Protein composition of pericentric heterochromatin isolated from mouse liver (rows 1–357 of 2142)

Pericentric heterochromatin is the compact chromatin built on major satellite repeats around mouse centromeres, which gathers into chromocenters in interphase nuclei. It was isolated from purified liver nuclei of 3-month-old C57BL/6 mice by successive sucrose gradient centrifugations. The procedure avoids antibodies or affinity capture, but neighbouring nuclear envelope and nucleolar material can co-purify.

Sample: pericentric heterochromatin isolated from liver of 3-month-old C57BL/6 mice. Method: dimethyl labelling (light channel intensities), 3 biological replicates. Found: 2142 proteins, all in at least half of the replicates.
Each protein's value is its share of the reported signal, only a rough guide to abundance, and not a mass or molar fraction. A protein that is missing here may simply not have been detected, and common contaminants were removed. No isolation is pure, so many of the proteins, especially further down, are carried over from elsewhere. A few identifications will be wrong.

gene,accession,description,amount (ppm),seen_in
H4c1,P62806,Histone H4,49000,3/3
H2bc18/H2bc4/H2bc9/…,Q64525,Histone H2B type 2-B,47000,3/3
H3-3a/H3-5,P84244,Histone H3.3,46000,3/3
Lmna,P48678,Prelamin-A/C,39000,3/3
Hnrnpm,Q9D0E1,Heterogeneous nuclear ribonucleoprotein M,28000,3/3
Sfpq,Q8VIJ6,"Splicing factor, proline- and glutamine-rich",23000,3/3
H1-2,P15864,Histone H1.2,21000,3/3
H2ax,P27661,Histone H2AX,17000,3/3
Nono,Q99K48,Non-POU domain-containing octamer-binding protein,17000,3/3
Ddx5,Q61656,Probable ATP-dependent RNA helicase DDX5,15000,3/3
Lmnb1,P14733,Lamin-B1,14000,3/3
Hnrnpa2b1,O88569,Heterogeneous nuclear ribonucleoproteins A2/B1,14000,3/3
Lmnb2,P21619,Lamin-B2,13000,3/3
Hnrnpu,Q8VEK3,Heterogeneous nuclear ribonucleoprotein U,12000,3/3
Hnrnpl,G5E924,Heterogeneous nuclear ribonucleoprotein L,12000,3/3
H1-0,P10922,Histone H1.0,12000,3/3
Hnrnpa3,Q8BG05,Heterogeneous nuclear ribonucleoprotein A3,12000,3/3
Prpf8,Q99PV0,Pre-mRNA-processing-splicing factor 8,11000,3/3
Snrnp200,Q6P4T2,U5 small nuclear ribonucleoprotein 200 kDa helicase,11000,3/3
Ncl,P09405,Nucleolin,11000,3/3
Macroh2a1,Q9QZQ8,Core histone macro-H2A.1,9000,3/3
H2az2/H2az1,Q3THW5,Histone H2A.V,8200,3/3
Eftud2,O08810,116 kDa U5 small nuclear ribonucleoprotein component,7400,3/3
Rps27a,P62983,Ubiquitin-ribosomal protein eS31 fusion protein,7200,3/3
Snrnp70,Q62376,U1 small nuclear ribonucleoprotein 70 kDa,7100,3/3
Thrap3,Q569Z6,Thyroid hormone receptor-associated protein 3,7100,3/3
Sf3b3,Q921M3,Splicing factor 3B subunit 3,6800,3/3
Sf3b2,Q3UJB0,Splicing factor 3B subunit 2,6300,3/3
Snrpd2,P62317,Small nuclear ribonucleoprotein Sm D2,6200,3/3
Sf3b1,Q99NB9,Splicing factor 3B subunit 1,6100,3/3
Cenpv,Q9CXS4,Centromere protein V,5700,3/3
Eif4a3,Q91VC3,Eukaryotic initiation factor 4A-III,5600,3/3
Tpr,F6ZDS4,Nucleoprotein TPR,5400,3/3
Son,Q9QX47,Protein SON,5300,3/3
Hspa8,P63017,Heat shock cognate 71 kDa protein,5300,3/3
Matr3,Q8K310,Matrin-3,5300,3/3
Snrpn/Snrpb,P63163,Small nuclear ribonucleoprotein-associated protein N,5100,3/3
Rbmxl1,Q91VM5,"RNA binding motif protein, X-linked-like-1",5100,3/3
Erh,P84089,Enhancer of rudimentary homolog,5000,3/3
Hnrnpd,Q60668,Heterogeneous nuclear ribonucleoprotein D0,5000,3/3
Smc1a,Q9CU62,Structural maintenance of chromosomes protein 1A,4800,3/3
Snrpg,P62309,Small nuclear ribonucleoprotein G,4700,3/3
Pnn,O35691,Pinin,4200,3/3
Ddx17,Q501J6,Probable ATP-dependent RNA helicase DDX17,4100,3/3
Actg1,P63260,"Actin, cytoplasmic 2",3900,3/3
Prpf40a,Q9R1C7,Pre-mRNA-processing factor 40 homolog A,3800,3/3
Smc3,Q9CW03,Structural maintenance of chromosomes protein 3,3800,3/3
Top1,Q04750,DNA topoisomerase 1,3800,3/3
Ptbp1,P17225,Polypyrimidine tract-binding protein 1,3700,3/3
Mybbp1a,Q7TPV4,Myb-binding protein 1A,3700,3/3
Top2b,Q64511,DNA topoisomerase 2-beta,3700,3/3
Hnrnpa0,Q9CX86,Heterogeneous nuclear ribonucleoprotein A0,3700,3/3
Hnrnpr,Q8VHM5,Heterogeneous nuclear ribonucleoprotein Q,3600,3/3
Npm1,Q61937,Nucleophosmin,3500,3/3
Prpf19,Q99KP6,Pre-mRNA-processing factor 19,3500,3/3
H1-5,P43276,Histone H1.5,3400,3/3
Hnrnpk,P61979,Heterogeneous nuclear ribonucleoprotein K,3300,3/3
Hnrnpul2,Q00PI9,Heterogeneous nuclear ribonucleoprotein U-like protein 2,3200,3/3
Srsf3,P84104,Serine/arginine-rich splicing factor 3,3200,3/3
Bclaf1,Q8K019,Bcl-2-associated transcription factor 1,3100,3/3
Hp1bp3,Q3TEA8,Heterochromatin protein 1-binding protein 3,3100,3/3
H1-4,P43274,Histone H1.4,3100,3/3
Ranbp2,Q9ERU9,E3 SUMO-protein ligase RanBP2,3100,3/3
Dek,Q7TNV0,Protein DEK,3000,3/3
Ddx23,D3Z0M9,Probable ATP-dependent RNA helicase DDX23,2900,3/3
Ssb,P32067,Lupus La protein homolog,2800,3/3
Ddx21,Q9JIK5,Nucleolar RNA helicase 2,2600,3/3
Khdrbs1,Q60749,"KH domain-containing, RNA-binding, signal transduction-associated protein 1",2500,3/3
Snrpa1,P57784,U2 small nuclear ribonucleoprotein A',2500,3/3
Nup210,Q9QY81,Nuclear pore membrane glycoprotein 210,2500,3/3
U2surp,Q6NV83,U2 snRNP-associated SURP motif-containing protein,2400,3/3
H3c2,P84228,Histone H3.2,2400,3/3
Rbm25,B2RY56,RNA-binding protein 25,2400,3/3
Prpf6,Q91YR7,Pre-mRNA-processing factor 6,2400,3/3
Hnrnpf,Q9Z2X1,Heterogeneous nuclear ribonucleoprotein F,2400,3/3
Rbm14,Q8C2Q3,RNA-binding protein 14,2400,3/3
Numa1,E9Q7G0,Nuclear mitotic apparatus protein 1,2300,3/3
Fbl,P35550,rRNA 2'-O-methyltransferase fibrillarin,2300,3/3
Nop56,Q9D6Z1,Nucleolar protein 56,2300,3/3
Rbm39,Q8VH51,RNA-binding protein 39,2300,3/3
Rnps1,Q99M28,RNA-binding protein with serine-rich domain 1,2200,3/3
Snrpd3,P62320,Small nuclear ribonucleoprotein Sm D3,2200,3/3
Arglu1,Q3UL36,Arginine and glutamate-rich protein 1,2200,3/3
Alyref,O08583,THO complex subunit 4,2200,3/3
Ddx46,Q569Z5,Probable ATP-dependent RNA helicase DDX46,2200,3/3
Raly,Q64012,RNA-binding protein Raly,2200,3/3
Snrnp40,Q6PE01,U5 small nuclear ribonucleoprotein 40 kDa protein,2200,3/3
Dhx15,O35286,ATP-dependent RNA helicase DHX15,2200,3/3
Snrpd1,P62315,Small nuclear ribonucleoprotein Sm D1,2100,3/3
Hmgn1,P18608,Non-histone chromosomal protein HMG-14,2100,3/3
Hnrnpab,Q99020,Heterogeneous nuclear ribonucleoprotein A/B,2000,3/3
Sf3a1,Q8K4Z5,Splicing factor 3A subunit 1,2000,3/3
Tcerg1,Q8CGF7,Transcription elongation regulator 1,1900,3/3
Nup93,Q8BJ71,Nuclear pore complex protein Nup93,1900,3/3
Srrm2,Q8BTI8,Serine/arginine repetitive matrix protein 2,1900,3/3
Smarca5,Q91ZW3,SWI/SNF-related matrix-associated actin-dependent regulator of chromatin subfamily A member 5,1900,3/3
Chd4,Q6PDQ2,Chromodomain-helicase-DNA-binding protein 4,1900,3/3
Cdc5l,Q6A068,Cell division cycle 5-like protein,1800,3/3
Sap18,O55128,Histone deacetylase complex subunit SAP18,1800,3/3
Ilf3,Q9Z1X4,Interleukin enhancer-binding factor 3,1800,3/3
Safb,D3YXK2,Scaffold attachment factor B1,1800,3/3
Luc7l2,Q7TNC4,Putative RNA-binding protein Luc7-like 2,1800,3/3
Sf3a3,Q9D554,Splicing factor 3A subunit 3,1800,3/3
Ik,Q9Z1M8,Protein Red,1700,3/3
Nup98,Q6PFD9,Nuclear pore complex protein Nup98-Nup96,1700,3/3
Nop58,Q6DFW4,Nucleolar protein 58,1600,3/3
U2af2,P26369,Splicing factor U2AF 65 kDa subunit,1600,3/3
Prpf4,Q9DAW6,U4/U6 small nuclear ribonucleoprotein Prp4,1600,3/3
Smu1,Q3UKJ7,WD40 repeat-containing protein SMU1,1600,3/3
Banf1,O54962,Barrier-to-autointegration factor,1600,3/3
Elavl1,P70372,ELAV-like protein 1,1600,3/3
Ruvbl2,Q9WTM5,RuvB-like 2,1600,3/3
Zbtb20,Q8K0L9,Zinc finger and BTB domain-containing protein 20,1600,3/3
Fus,P56959,RNA-binding protein FUS,1500,3/3
Smarcc2,Q6PDG5,SWI/SNF complex subunit SMARCC2,1500,3/3
Magoh,P61327,Protein mago nashi homolog,1500,3/3
Supt16h,Q920B9,FACT complex subunit SPT16,1500,3/3
Snu13,Q9D0T1,NHP2-like protein 1,1500,3/3
Ruvbl1,P60122,RuvB-like 1,1400,3/3
Ssrp1,Q08943,FACT complex subunit SSRP1,1400,3/3
Hmgb1,P63158,High mobility group protein B1,1400,3/3
Puf60,Q3UEB3,Poly(U)-binding-splicing factor PUF60,1400,3/3
Ddx3x,Q62167,ATP-dependent RNA helicase DDX3X,1300,3/3
Cmas,Q99KK2,N-acylneuraminate cytidylyltransferase,1300,3/3
Polr2a,P08775,DNA-directed RNA polymerase II subunit RPB1,1300,3/3
Rpl23,P62830,Large ribosomal subunit protein uL14,1300,3/3
Nup54,Q8BTS4,Nuclear pore complex protein Nup54,1300,3/3
Prox1,P48437,Prospero homeobox protein 1,1300,3/3
Nup133,Q8R0G9,Nuclear pore complex protein Nup133,1200,3/3
Pds5b,Q4VA53,Sister chromatid cohesion protein PDS5 homolog B,1200,3/3
Nxf1,Q99JX7,Nuclear RNA export factor 1,1200,3/3
Hnrnpa1,P49312,Heterogeneous nuclear ribonucleoprotein A1,1200,3/3
Pspc1,Q8R326,Paraspeckle component 1,1200,3/3
Rps3,P62908,Small ribosomal subunit protein uS3,1200,3/3
Snw1,Q9CSN1,SNW domain-containing protein 1,1200,3/3
Rps3a,P97351,Small ribosomal subunit protein eS1,1200,3/3
Srsf4,Q8VE97,Serine/arginine-rich splicing factor 4,1200,3/3
U2af1,Q9D883,Splicing factor U2AF 35 kDa subunit,1100,3/3
Srrm1,Q52KI8,Serine/arginine repetitive matrix protein 1,1100,3/3
Rpl11,Q9CXW4,Large ribosomal subunit protein uL5,1100,3/3
Nup155,Q99P88,Nuclear pore complex protein Nup155,1100,3/3
Pcbp1,P60335,Poly(rC)-binding protein 1,1100,3/3
Tor1aip1,Q921T2,Torsin-1A-interacting protein 1,1100,3/3
Dkc1,Q9ESX5,H/ACA ribonucleoprotein complex subunit DKC1,1100,3/3
Mocs3,A2BDX3,Adenylyltransferase and sulfurtransferase MOCS3,1100,3/3
Snrpf,P62307,Small nuclear ribonucleoprotein F,1100,3/3
Snrpb2,Q9CQI7,U2 small nuclear ribonucleoprotein B'',1100,3/3
Parp1,P11103,Poly [ADP-ribose] polymerase 1,1100,3/3
Baz1b,Q9Z277,Tyrosine-protein kinase BAZ1B,1100,3/3
Sart1,Q9Z315,U4/U6.U5 tri-snRNP-associated protein 1,1100,3/3
Hnrnph2,P70333,Heterogeneous nuclear ribonucleoprotein H2,1000,3/3
Rsl1d1,Q8BVY0,Ribosomal L1 domain-containing protein 1,1000,3/3
Rpl5,P47962,Large ribosomal subunit protein uL18,1000,3/3
A1cf,Q5YD48,APOBEC1 complementation factor,1000,3/3
Luc7l3,Q5SUF2,Luc7-like protein 3,1000,3/3
Ubtf,P25976,Nucleolar transcription factor 1,1000,3/3
Taf15,Q8BQ46,"TAF15 RNA polymerase II, TATA box binding protein (TBP)-associated factor",980,3/3
Znf326,O88291,DBIRD complex subunit ZNF326,960,3/3
Ilf2,Q9CXY6,Interleukin enhancer-binding factor 2,960,3/3
Ppib,P24369,Peptidyl-prolyl cis-trans isomerase B,950,3/3
Rcc1,Q8VE37,Regulator of chromosome condensation,950,3/3
Cherp,Q8CGZ0,Calcium homeostasis endoplasmic reticulum protein,950,3/3
Rbm8a,Q9CWZ3,RNA-binding protein 8A,950,3/3
Rbm17,Q8JZX4,Splicing factor 45,950,3/3
Sf3b4,Q8QZY9,Splicing factor 3B subunit 4,940,3/3
Nup205,B9EJ54,Nucleoporin 205,940,3/3
Mecp2,Q9Z2D6,Methyl-CpG-binding protein 2,940,3/3
Syncrip,Q7TMK9,Heterogeneous nuclear ribonucleoprotein Q,940,3/3
Trim28,Q62318,Transcription intermediary factor 1-beta,930,3/3
Tardbp,Q921F2,TAR DNA-binding protein 43,930,3/3
Usp39,Q3TIX9,Ubiquitin carboxyl-terminal hydrolase 39,930,3/3
Rpl23a,P62751,Large ribosomal subunit protein uL23,930,3/3
Rps7,P62082,Small ribosomal subunit protein eS7,930,3/3
Tfip11,Q9ERA6,Tuftelin-interacting protein 11,920,3/3
Bub3,Q9WVA3,Mitotic checkpoint protein BUB3,910,3/3
Mfap1b/Mfap1a,C0HKD9,Microfibrillar-associated protein 1B,910,3/3
Prpf3,Q922U1,U4/U6 small nuclear ribonucleoprotein Prp3,900,3/3
Rps4x,P62702,Small ribosomal subunit protein eS4,880,3/3
Ralyl,Q8BTF8,RNA-binding Raly-like protein,860,3/3
Plrg1,Q922V4,Pleiotropic regulator 1,850,3/3
Sf3b5,Q923D4,Splicing factor 3B subunit 5,850,3/3
Srsf10,Q9R0U0,Serine/arginine-rich splicing factor 10,840,3/3
Nfix,E9PUH7,Nuclear factor 1,840,3/3
Rad21,Q61550,Double-strand-break repair protein rad21 homolog,830,3/3
Safb2,Q80YR5,Scaffold attachment factor B2,830,3/3
Lbr,Q3U9G9,Delta(14)-sterol reductase LBR,810,3/3
H2ac20/Hist2h2aa1,Q64523,Histone H2A type 2-C,800,3/3
Sult1a1,Q91W19,Sulfotransferase,800,3/3
Gm6793,B2RXM2,Heterogeneous nuclear ribonucleoprotein A3,800,3/3
Rbm10,Q99KG3,RNA-binding protein 10,790,3/3
Rbm15,Q0VBL3,RNA-binding protein 15,790,3/3
Pbrm1,Q8BSQ9,Protein polybromo-1,790,3/3
Phf5a,P83870,PHD finger-like domain-containing protein 5A,780,3/3
Pum3,Q8BKS9,Pumilio homolog 3,780,3/3
Rpl31,P62900,Large ribosomal subunit protein eL31,770,3/3
H2ac21,Q64522,Histone H2A type 2-B,770,3/3
Rps2,P25444,Small ribosomal subunit protein uS5,760,3/3
Nup62,Q63850,Nuclear pore glycoprotein p62,750,3/3
Ddx39b,Q9Z1N5,Spliceosome RNA helicase Ddx39b,750,3/3
Thoc7,Q7TMY4,THO complex subunit 7 homolog,740,3/3
Nup160,Q9Z0W3,Nuclear pore complex protein Nup160,740,3/3
Rps18,P62270,Small ribosomal subunit protein uS13,740,3/3
Ptbp3,Q8BHD7,Polypyrimidine tract-binding protein 3,720,3/3
Supt5h,O55201,Transcription elongation factor SPT5,720,3/3
Ftcd,Q91XD4,Formimidoyltransferase-cyclodeaminase,720,3/3
Uox,P25688,Uricase,720,3/3
Nup107,Q8BH74,Nuclear pore complex protein Nup107,710,3/3
Snrpa,Q62189,U1 small nuclear ribonucleoprotein A,710,3/3
Paxbp1,P58501,PAX3- and PAX7-binding protein 1,710,3/3
Ncoa5,Q91W39,Nuclear receptor coactivator 5,700,3/3
Atad2b,E9Q166,"ATPase family, AAA domain containing 2B",700,3/3
Rpl6,P47911,Large ribosomal subunit protein eL6,680,3/3
Nup35,Q8R4R6,Nucleoporin NUP35,680,3/3
Brd4,Q9ESU6,Bromodomain-containing protein 4,680,3/3
Bcas2,Q9D287,Pre-mRNA-splicing factor SPF27,670,3/3
Snrpe,P62305,Small nuclear ribonucleoprotein E,670,3/3
Stag2,O35638,Cohesin subunit SA-2,670,3/3
Lmf1,Q3U3R4,Lipase maturation factor 1,660,3/3
Thoc1,Q8R3N6,THO complex subunit 1,660,3/3
Srrt,Q99MR6,Serrate RNA effector molecule homolog,660,3/3
Wrnip1,Q91XU0,ATPase WRNIP1,660,3/3
Glyr1,Q922P9,Cytokine-like nuclear factor N-PAC,660,3/3
Prp4k,Q61136,Serine/threonine-protein kinase PRP4 homolog,650,3/3
Eef1a2,P62631,Elongation factor 1-alpha 2,650,3/3
Myef2,Q8C854,Myelin expression factor 2,650,3/3
Dus2,Q9D7B1,tRNA-dihydrouridine(20) synthase [NAD(P)+]-like,650,2/3
Krt8,P11679,"Keratin, type II cytoskeletal 8",640,3/3
Thoc2,B1AZI6,THO complex subunit 2,640,3/3
Srsf2,Q62093,Serine/arginine-rich splicing factor 2,630,3/3
Psip1,Q99JF8,PC4 and SFRS1-interacting protein,620,3/3
Dnaja1,P63037,DnaJ homolog subfamily A member 1,620,3/3
Hnf4a,P49698,Hepatocyte nuclear factor 4-alpha,620,3/3
Rpl3,P27659,Large ribosomal subunit protein uL3,620,3/3
Ccar1,Q8CH18,Cell division cycle and apoptosis regulator protein 1,610,3/3
Rpl27,P61358,Large ribosomal subunit protein eL27,610,3/3
Nup214,Q80U93,Nuclear pore complex protein Nup214,610,3/3
Slc27a2,O35488,Long-chain fatty acid transport protein 2,610,3/3
Ran,P62827,GTP-binding nuclear protein Ran,610,3/3
Polr2b,Q8CFI7,DNA-directed RNA polymerase II subunit RPB2,600,3/3
Ugt1a1,Q63886,UDP-glucuronosyltransferase 1A1,590,3/3
Sympk,Q80X82,Symplekin,590,3/3
Sf3b6,P59708,Splicing factor 3B subunit 6,590,3/3
Rbbp4,Q60972,Histone-binding protein RBBP4,580,3/3
Cstf2,Q8BIQ5,Cleavage stimulation factor subunit 2,580,3/3
Snrpc,Q62241,U1 small nuclear ribonucleoprotein C,580,3/3
Ppih,Q9D868,Peptidyl-prolyl cis-trans isomerase H,560,3/3
Cpsf1,Q9EPU4,Cleavage and polyadenylation specificity factor subunit 1,560,3/3
Cstf3,Q99LI7,Cleavage stimulation factor subunit 3,560,3/3
Sltm,Q8CH25,SAFB-like transcription modulator,560,3/3
Ahctf1,Q8CJF7,Protein ELYS,550,3/3
Sub1,P11031,Activated RNA polymerase II transcriptional coactivator p15,550,3/3
Rae1,Q8C570,mRNA export factor,550,3/3
Rps6,P62754,Small ribosomal subunit protein eS6,550,3/3
Hdac2,P70288,Histone deacetylase 2,550,3/3
Tpm3,P21107,Tropomyosin alpha-3 chain,550,2/3
Cdk11b,P24788,Cyclin-dependent kinase 11B,550,3/3
Rps17,P63276,Small ribosomal subunit protein eS17,540,3/3
Nup153,E9Q3G8,Nuclear pore complex protein Nup153,540,3/3
Kpnb1,P70168,Importin subunit beta-1,540,3/3
Rpl9,P51410,Large ribosomal subunit protein uL6,540,3/3
Rps19,Q9CZX8,Small ribosomal subunit protein eS19,530,3/3
Srsf11,E9Q6E5,Serine and arginine-rich splicing factor 11,530,3/3
Zfr,O88532,Zinc finger RNA-binding protein,530,3/3
Chtop,Q9CY57,Chromatin target of PRMT1 protein,530,3/3
Tdo2,P48776,"Tryptophan 2,3-dioxygenase",530,3/3
Ddx41,Q91VN6,Probable ATP-dependent RNA helicase DDX41,520,3/3
Rps25,P62852,Small ribosomal subunit protein eS25,520,3/3
Cpsf6,Q6NVF9,Cleavage and polyadenylation specificity factor subunit 6,520,3/3
Cpsf2,O35218,Cleavage and polyadenylation specificity factor subunit 2,520,3/3
Zc3h18,Q0P678,Zinc finger CCCH domain-containing protein 18,520,3/3
Srsf7,Q8BL97,Serine/arginine-rich splicing factor 7,520,3/3
Rps9,Q6ZWN5,Small ribosomal subunit protein uS4,510,3/3
Actl6a,Q9Z2N8,Actin-like protein 6A,510,3/3
Tfam,P40630,"Transcription factor A, mitochondrial",510,3/3
Znf207,Q9JMD0,BUB3-interacting and GLEBS motif-containing protein ZNF207,510,3/3
Ptbp2,Q91Z31,Polypyrimidine tract-binding protein 2,510,3/3
Rplp0,P14869,Large ribosomal subunit protein uL10,510,3/3
Hmgn2,P09602,Non-histone chromosomal protein HMG-17,500,3/3
Cdc40,Q9DC48,Pre-mRNA-processing factor 17,500,3/3
Rpl30,P62889,Large ribosomal subunit protein eL30,500,3/3
Myh9,Q8VDD5,Myosin-9,500,3/3
Nup88,Q8CEC0,Nuclear pore complex protein Nup88,500,3/3
Rpl7a,P12970,Large ribosomal subunit protein eL8,490,3/3
Rps11,P62281,Small ribosomal subunit protein uS17,490,3/3
Dnah6,E9Q3H7,"Dynein, axonemal, heavy chain 6",490,3/3
Krt18,P05784,"Keratin, type I cytoskeletal 18",490,3/3
Gar1,Q9CY66,H/ACA ribonucleoprotein complex subunit 1,480,3/3
Smarca4,Q3TKT4,SWI/SNF-related matrix-associated actin-dependent regulator of chromatin subfamily A member 4,480,3/3
Nup37,Q9CWU9,Nucleoporin Nup37,480,3/3
Nudt21,Q9CQF3,Cleavage and polyadenylation specificity factor subunit 5,480,3/3
Rtcb,Q99LF4,RNA-splicing ligase RtcB homolog,480,3/3
Rps16,P14131,Small ribosomal subunit protein uS9,470,3/3
Ehhadh,Q9DBM2,Peroxisomal bifunctional enzyme,470,3/3
Nolc1,A0A286YDA2,Nucleolar and coiled-body phosphoprotein 1,470,3/3
Cadm3,Q99N28,Cell adhesion molecule 3,460,3/3
Crnkl1,P63154,Crooked neck-like protein 1,460,3/3
Aqr,Q8CFQ3,RNA helicase aquarius,460,3/3
Rpl12,P35979,Large ribosomal subunit protein uL11,460,3/3
Rps14,P62264,Small ribosomal subunit protein uS11,460,3/3
Znf638,Q61464,Zinc finger protein 638,460,3/3
Rpl21,O09167,Large ribosomal subunit protein eL21,450,3/3
Trrap,Q80YV3,Transformation/transcription domain-associated protein,450,3/3
Thoc6,Q5U4D9,THO complex subunit 6 homolog,450,3/3
Dnajc8,Q6NZB0,DnaJ homolog subfamily C member 8,450,3/3
Rpn1,Q91YQ5,Dolichyl-diphosphooligosaccharide--protein glycosyltransferase subunit 1,450,3/3
Sf3a2,Q62203,Splicing factor 3A subunit 2,450,3/3
Eny2,Q9JIX0,Transcription and mRNA export factor ENY2,450,3/3
Khdrbs3,Q9R226,"KH domain-containing, RNA-binding, signal transduction-associated protein 3",440,3/3
Rack1,P68040,Small ribosomal subunit protein RACK1,430,3/3
Wbp11,Q923D5,WW domain-binding protein 11,430,3/3
Smarce1,O54941,SWI/SNF-related matrix-associated actin-dependent regulator of chromatin subfamily E member 1,430,3/3
Thoc5,Q8BKT7,THO complex subunit 5 homolog,430,3/3
Xab2,Q9DCD2,Pre-mRNA-splicing factor SYF1,430,3/3
Pa2g4,P50580,Proliferation-associated protein 2G4,420,3/3
Polr2e,Q80UW8,"DNA-directed RNA polymerases I, II, and III subunit RPABC1",420,3/3
Decr1,Q9CQ62,"2,4-dienoyl-CoA reductase [(3E)-enoyl-CoA-producing], mitochondrial",420,3/3
Gtpbp4,Q99ME9,GTP-binding protein 4,420,3/3
Rpl26,P61255,Large ribosomal subunit protein uL24,420,3/3
Rbm22,Q8BHS3,Pre-mRNA-splicing factor RBM22,420,3/3
Prpf38a,Q4FK66,Pre-mRNA-splicing factor 38A,420,3/3
Cebpa,P53566,CCAAT/enhancer-binding protein alpha,410,3/3
Rpl32,P62911,Large ribosomal subunit protein eL32,410,3/3
Bhmt,O35490,Betaine--homocysteine S-methyltransferase 1,410,3/3
Dnaja2,Q9QYJ0,DnaJ homolog subfamily A member 2,410,3/3
Rps13,P62301,Small ribosomal subunit protein uS15,400,3/3
Nup85,Q8R480,Nuclear pore complex protein Nup85,400,3/3
H1-1,P43275,Histone H1.1,400,3/3
Akap8l,Q9R0L7,A-kinase anchor protein 8-like,390,3/3
Nop2,Q922K7,28S rRNA (cytosine-C(5))-methyltransferase,390,3/3
Rpl10/Rpl10l,Q6ZWV3,Large ribosomal subunit protein uL16,390,3/3
Smarcd2,Q99JR8,SWI/SNF-related matrix-associated actin-dependent regulator of chromatin subfamily D member 2,390,3/3
Srsf1,Q6PDM2,Serine/arginine-rich splicing factor 1,390,3/3
Thoc3,Q8VE80,THO complex subunit 3,390,3/3
Dynll2,Q9D0M5,"Dynein light chain 2, cytoplasmic",390,3/3
Celf1,P28659,CUGBP Elav-like family member 1,390,3/3
Rbm47,Q91WT8,RNA-binding protein 47,390,3/3
Rpl13,P47963,Large ribosomal subunit protein eL13,390,3/3
Rpl8,P62918,Large ribosomal subunit protein uL2,380,3/3
Ppil1,Q9D0W5,Peptidyl-prolyl cis-trans isomerase-like 1,380,3/3
Nup43,P59235,Nucleoporin Nup43,380,3/3
Cpsf3,Q9QXK7,Cleavage and polyadenylation specificity factor subunit 3,380,3/3
Snd1,Q78PY7,Staphylococcal nuclease domain-containing protein 1,370,3/3
Rpsa,P14206,Small ribosomal subunit protein uS2,370,3/3
Eef1a1,P10126,Elongation factor 1-alpha 1,370,3/3
Fip1l1,Q9D824,Pre-mRNA 3'-end-processing factor FIP1,370,3/3
Supt6h,Q62383,Transcription elongation factor SPT6,370,3/3
Api5,O35841,Apoptosis inhibitor 5,360,3/3
Mrto4,Q9D0I8,mRNA turnover protein 4 homolog,360,3/3
Rpl13a,P19253,Large ribosomal subunit protein uL13,360,3/3
Smchd1,Q6P5D8,Structural maintenance of chromosomes flexible hinge domain-containing protein 1,360,3/3
Mad1l1,Q9WTX8,Mitotic spindle assembly checkpoint protein MAD1,360,3/3
Lrrc59,Q922Q8,Leucine-rich repeat-containing protein 59,350,3/3
Ctr9,Q62018,RNA polymerase-associated protein CTR9 homolog,350,3/3
Seh1l,Q8R2U0,Nucleoporin SEH1,350,3/3
Srbd1,Q497V5,S1 RNA-binding domain-containing protein 1,350,3/3
Rpl35,Q6ZWV7,Large ribosomal subunit protein uL29,350,3/3
Ppil2,Q9D787,RING-type E3 ubiquitin-protein ligase PPIL2,350,3/3

Core histones H4, H2B and H3.3 top the list, followed by lamin A/C; linker histones H1.2 and H1.0 also rank high, which fits compact chromatin. Centromere protein V and the cohesin subunits SMC1A and SMC3 are present. Many spliceosome proteins remain abundant, so the fraction is a chromatin-enriched preparation rather than pure heterochromatin.